LPI 14:1

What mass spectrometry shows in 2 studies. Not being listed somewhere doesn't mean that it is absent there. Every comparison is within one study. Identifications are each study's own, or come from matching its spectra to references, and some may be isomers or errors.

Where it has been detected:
liver (Macaca fascicularis) | 1 study
blood serum (Macaca fascicularis) | 1 study
hepatic portal vein serum (Macaca fascicularis) | 1 study
Neuro2A cells (Mus musculus) | 1 study